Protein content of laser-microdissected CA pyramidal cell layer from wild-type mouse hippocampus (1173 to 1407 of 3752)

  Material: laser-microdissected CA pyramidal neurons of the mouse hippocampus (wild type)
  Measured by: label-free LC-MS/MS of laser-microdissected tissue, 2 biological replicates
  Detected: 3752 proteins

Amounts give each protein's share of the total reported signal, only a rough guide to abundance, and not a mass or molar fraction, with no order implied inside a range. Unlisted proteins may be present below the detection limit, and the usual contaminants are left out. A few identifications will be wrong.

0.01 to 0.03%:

| gene | name |
| --- | --- |
| Abi2 | Abl interactor 2 |
| Acaa2 | 3-ketoacyl-CoA thiolase, mitochondrial |
| Acat2 | Acetyl-CoA acetyltransferase, cytosolic |
| Acin1 | Apoptotic chromatin condensation inducer in the nucleus |
| Actl6b | Actin-like protein 6B |
| Actn2 | Alpha-actinin-2 |
| Actr3b | Actin-related protein 3B |
| Agap3 | Arf-GAP with GTPase, ANK repeat and PH domain-containing protein 3 |
| Agpat3 | 1-acyl-sn-glycerol-3-phosphate acyltransferase gamma |
| Ahcy | Adenosylhomocysteinase |
| Ak3 | GTP:AMP phosphotransferase AK3, mitochondrial |
| Akr1b1 | Aldo-keto reductase family 1 member B1 |
| Alcam | CD166 antigen |
| Aldh1l1 | Cytosolic 10-formyltetrahydrofolate dehydrogenase |
| Aldh6a1 | Methylmalonate-semialdehyde/malonate-semialdehyde dehydrogenase [acylating], mitochondrial |
| Ap1m1 | AP-1 complex subunit mu-1 |
| Ap3d1 | AP-3 complex subunit delta-1 |
| Ap3s1 | AP-3 complex subunit sigma-1 |
| Apex1 | DNA repair nuclease/redox regulator APEX1 |
| Appl1 | DCC-interacting protein 13-alpha |
| Arfgap1 | ADP-ribosylation factor GTPase-activating protein 1 |
| Arl3 | ADP-ribosylation factor-like protein 3 |
| Armt1 | Damage-control phosphatase ARMT1 |
| Asrgl1 | Isoaspartyl peptidase/L-asparaginase |
| Atcay | Caytaxin |
| Atox1 | Copper transport protein ATOX1 |
| Atxn10 | Ataxin-10 |
| Auh | Methylglutaconyl-CoA hydratase, mitochondrial |
| Blmh | Bleomycin hydrolase |
| Bphl | Serine hydrolase BPHL |
| Cacybp | Calcyclin-binding protein |
| Cadm1 | Cell adhesion molecule 1 |
| Cadm2 | Cell adhesion molecule 2 |
| Camk4 | Calcium/calmodulin-dependent protein kinase type IV |
| Ccar1 | Cell division cycle and apoptosis regulator protein 1 |
| Cdc37 | Hsp90 co-chaperone Cdc37 |
| Celf4 | CUGBP Elav-like family member 4 |
| Chchd6 | MICOS complex subunit Mic25 |
| Cirbp | Cold-inducible RNA-binding protein |
| Clip1 | CAP-Gly domain-containing linker protein 1 |
| Cope | Coatomer subunit epsilon |
| Copg1 | Coatomer subunit gamma-1 |
| Cops7a | COP9 signalosome complex subunit 7a |
| Cops8 | COP9 signalosome complex subunit 8 |
| Coq9 | Ubiquinone biosynthesis protein COQ9, mitochondrial |
| Cox6b1 | Cytochrome c oxidase subunit 6B1 |
| Cpne4 | Copine-4 |
| Cpt1c | Palmitoyl thioesterase CPT1C |
| Crk | Adapter molecule crk |
| Csrp1 | Cysteine and glycine-rich protein 1 |
| Ctnnb1 | Catenin beta-1 |
| Cul3 | Cullin-3 |
| Cyb5a | Cytochrome b5 |
| Dad1 | Dolichyl-diphosphooligosaccharide--protein glycosyltransferase subunit DAD1 |
| Dazap1 | DAZ-associated protein 1 |
| Ddx6 | Probable ATP-dependent RNA helicase DDX6 |
| Dgkb | Diacylglycerol kinase beta |
| Dgkg | Diacylglycerol kinase gamma |
| Dpp6 | A-type potassium channel modulatory protein DPP6 |
| Dr1 | Protein Dr1 |
| Dst | Dystonin |
| Eif3b | Eukaryotic translation initiation factor 3 subunit B |
| Eif3e | Eukaryotic translation initiation factor 3 subunit E |
| Eif4e | Eukaryotic translation initiation factor 4E |
| Eif5 | Eukaryotic translation initiation factor 5 |
| Eps15l1 | Epidermal growth factor receptor substrate 15-like 1 |
| Esd | S-formylglutathione hydrolase |
| Fam98b | Protein FAM98B |
| Fkbp8 | Peptidyl-prolyl cis-trans isomerase FKBP8 |
| Flot1 | Flotillin-1 |
| Fxr1 | RNA-binding protein FXR1 |
| Fxyd6 | FXYD domain-containing ion transport regulator 6 |
| G3bp1 | Ras GTPase-activating protein-binding protein 1 |
| Gak | Cyclin-G-associated kinase |
| Gars1 | Glycine--tRNA ligase |
| Get3 | ATPase GET3 |
| Gga3 | ADP-ribosylation factor-binding protein GGA3 |
| Git1 | ARF GTPase-activating protein GIT1 |
| Gna11 | Guanine nucleotide-binding protein subunit alpha-11 |
| Gng12 | Guanine nucleotide-binding protein G(I)/G(S)/G(O) subunit gamma-12 |
| Gng3 | Guanine nucleotide-binding protein G(I)/G(S)/G(O) subunit gamma-3 |
| Gng7 | Guanine nucleotide-binding protein G(I)/G(S)/G(O) subunit gamma-7 |
| Golga2 | Golgin subfamily A member 2 |
| Gpr158 | Metabotropic glycine receptor |
| Gprin1 | G protein-regulated inducer of neurite outgrowth 1 |
| Grk2 | Beta-adrenergic receptor kinase 1 |
| Gsta4 | Glutathione S-transferase A4 |
| H3c2/H3c1 | Histone H3.2 |
| Hars1 | Histidine--tRNA ligase, cytoplasmic |
| Hdac2 | Histone deacetylase 2 |
| Hdgfl2 | Hepatoma-derived growth factor-related protein 2 |
| Hebp1 | Heme-binding protein 1 |
| Hras | GTPase HRas |
| Hsbp1 | Heat shock factor-binding protein 1 |
| Idh2 | Isocitrate dehydrogenase [NADP], mitochondrial |
| Ipo7 | Importin-7 |
| Iqsec1 | IQ motif and SEC7 domain-containing protein 1 |
| Itpr1 | Inositol 1,4,5-trisphosphate-gated calcium channel ITPR1 |
| Kgd4 | Alpha-ketoglutarate dehydrogenase component 4 |
| Kif2a | Kinesin-like protein KIF2A |
| Klc1 | Kinesin light chain 1 |
| Lamtor5 | Ragulator complex protein LAMTOR5 |
| Lars1 | Leucine--tRNA ligase, cytoplasmic |
| Lman1 | Protein ERGIC-53 |
| Lonp1 | Lon protease homolog, mitochondrial |
| Lrp1 | Prolow-density lipoprotein receptor-related protein 1 |
| Lrpprc | Leucine-rich PPR motif-containing protein, mitochondrial |
| Lta4h | Leukotriene A-4 hydrolase |
| Luc7l2 | Putative RNA-binding protein Luc7-like 2 |
| Lxn | Latexin |
| M6pr | Cation-dependent mannose-6-phosphate receptor |
| Mag | Myelin-associated glycoprotein |
| Map1lc3b | Microtubule-associated protein 1 light chain 3 beta |
| Mars1 | Methionine--tRNA ligase, cytoplasmic |
| Me3 | NADP-dependent malic enzyme, mitochondrial |
| Mgll | Monoglyceride lipase |
| Mtch1 | Mitochondrial carrier homolog 1 |
| Mtx2 | Metaxin-2 |
| Mylk | Myosin light chain kinase, smooth muscle |
| Nampt | Nicotinamide phosphoribosyltransferase |
| Nap1l4 | Nucleosome assembly protein 1-like 4 |
| Ndufa8 | NADH dehydrogenase [ubiquinone] 1 alpha subcomplex subunit 8 |
| Nebl | LIM zinc-binding domain-containing Nebulette |
| Nherf1 | Na(+)/H(+) exchange regulatory cofactor NHE-RF1 |
| Nolc1 | Nucleolar and coiled-body phosphoprotein 1 |
| Nomo1 | BOS complex subunit NOMO1 |
| Nova1 | RNA-binding protein Nova-1 |
| Nucks1 | Nuclear ubiquitous casein and cyclin-dependent kinase substrate 1 |
| Nudc | Nuclear migration protein nudC |
| Nup62 | Nuclear pore glycoprotein p62 |
| Nxf1 | Nuclear RNA export factor 1 |
| Pafah1b1 | Platelet-activating factor acetylhydrolase IB subunit beta |
| Pck2 | Phosphoenolpyruvate carboxykinase [GTP], mitochondrial |
| Pclo | Protein piccolo |
| Pdcd5 | Programmed cell death protein 5 |
| Pdcd6 | Programmed cell death protein 6 |
| Pds5a | Sister chromatid cohesion protein PDS5 homolog A |
| Pfdn1 | Prefoldin subunit 1 |
| Pfdn2 | Prefoldin subunit 2 |
| Pfdn6 | Prefoldin subunit 6 |
| Plpbp | Pyridoxal phosphate homeostasis protein |
| Pls3 | Plastin-3 |
| Pnpla6 | Patatin-like phospholipase domain-containing protein 6 |
| Pomgnt2 | Protein O-linked-mannose beta-1,4-N-acetylglucosaminyltransferase 2 |
| Ppme1 | Protein phosphatase methylesterase 1 |
| Ppp1ca | Serine/threonine-protein phosphatase PP1-alpha catalytic subunit |
| Ppp1r2 | Protein phosphatase inhibitor 2 |
| Ppp5c | Serine/threonine-protein phosphatase 5 |
| Prkca | Protein kinase C alpha type |
| Prmt1 | Protein arginine N-methyltransferase 1 |
| Prnp | Major prion protein |
| Prps1 | Ribose-phosphate pyrophosphokinase 1 |
| Psmc4 | 26S proteasome regulatory subunit 6B |
| Psmc5 | 26S proteasome regulatory subunit 8 |
| Psmd12 | 26S proteasome non-ATPase regulatory subunit 12 |
| Psmd5 | 26S proteasome non-ATPase regulatory subunit 5 |
| Psmd8 | 26S proteasome non-ATPase regulatory subunit 8 |
| Ptma | Prothymosin alpha |
| Ptms | Parathymosin |
| Puf60 | Poly(U)-binding-splicing factor PUF60 |
| Purg | Purine-rich element-binding protein gamma |
| Rab18 | Ras-related protein Rab-18 |
| Rab35 | Ras-related protein Rab-35 |
| Rap2a | Ras-related protein Rap-2a |
| Rap2b | Ras-related protein Rap-2b |
| Rapgef2 | Rap guanine nucleotide exchange factor 2 |
| Rars1 | Arginine--tRNA ligase, cytoplasmic |
| Rbbp7 | Histone-binding protein RBBP7 |
| Rbbp9 | Serine hydrolase RBBP9 |
| Rbfox1 | RNA binding protein fox-1 homolog 1 |
| Rbm14 | RNA-binding protein 14 |
| Rbm8a | RNA-binding protein 8A |
| Reep5 | Receptor expression-enhancing protein 5 |
| Rgs7 | Regulator of G-protein signaling 7 |
| Rhoa | Transforming protein RhoA |
| Rida | 2-iminobutanoate/2-iminopropanoate deaminase |
| Rnf214 | RING finger protein 214 |
| RO60 | RNA-binding protein Ro60 |
| Rock2 | Rho-associated protein kinase 2 |
| Rph3a | Rabphilin-3A |
| Rpl30 | Large ribosomal subunit protein eL30 |
| Rpl32 | Large ribosomal subunit protein eL32 |
| S100a13 | Protein S100-A13 |
| Sarnp | SAP domain-containing ribonucleoprotein |
| Sart3 | Spliceosome associated factor 3, U4/U6 recycling protein |
| Sbf1 | Myotubularin-related protein 5 |
| Scg2 | Secretogranin-2 |
| Scp2 | Sterol carrier protein 2 |
| Septin8 | Septin-8 |
| Serpinb6 | Serpin B6 |
| Setd3 | Actin-histidine N-methyltransferase |
| Sf3b3 | Splicing factor 3B subunit 3 |
| Sf3b5 | Splicing factor 3B subunit 5 |
| Sgta | Small glutamine-rich tetratricopeptide repeat-containing protein alpha |
| Slc30a3 | Probable proton-coupled zinc antiporter SLC30A3 |
| Smap | Small acidic protein |
| Smap1 | Stromal membrane-associated protein 1 |
| Snrpd2 | Small nuclear ribonucleoprotein Sm D2 |
| Sntb1 | Beta-1-syntrophin |
| Snx12 | Sorting nexin-12 |
| Srr | Serine racemase |
| Srrt | Serrate RNA effector molecule homolog |
| Ssb | Lupus La protein homolog |
| Ssr1 | Translocon-associated protein subunit alpha |
| Stam | Signal transducing adapter molecule 1 |
| Stmn1 | Stathmin |
| Syt2 | Synaptotagmin-2 |
| Tceal3 | Transcription elongation factor A protein-like 3 |
| Tf | Serotransferrin |
| Tial1 | Nucleolysin TIAR |
| Timm10 | Mitochondrial import inner membrane translocase subunit Tim10 |
| Tm9sf2 | Transmembrane 9 superfamily member 2 |
| Tmx2 | Thioredoxin-related transmembrane protein 2 |
| Tprg1l | Tumor protein p63-regulated gene 1-like protein |
| Tra2a | Transformer-2 protein homolog alpha |
| Trappc3 | Trafficking protein particle complex subunit 3 |
| Tsc22d1 | TSC22 domain family protein 1 |
| Tst | Thiosulfate sulfurtransferase |
| Txndc5 | Thioredoxin domain-containing protein 5 |
| Txnl1 | Thioredoxin-like protein 1 |
| Ubxn6 | UBX domain-containing protein 6 |
| Ufm1 | Ubiquitin-fold modifier 1 |
| Vamp1 | Vesicle-associated membrane protein 1 |
| Vamp4 | Vesicle-associated membrane protein 4 |
| Vim | Vimentin |
| Vps26b | Vacuolar protein sorting-associated protein 26B |
| Vps45 | Vacuolar protein sorting-associated protein 45 |
| Vta1 | Vacuolar protein sorting-associated protein VTA1 homolog |
| Vti1b | Vesicle transport through interaction with t-SNAREs homolog 1B |
| Wasl | Actin nucleation-promoting factor WASL |
| Wdr37 | WD repeat-containing protein 37 |
| Wipf3 | WAS/WASL-interacting protein family member 3 |
| Xpnpep1 | Xaa-Pro aminopeptidase 1 |
| Xpo1 | Exportin-1 |
| Xpo5 | Exportin-5 |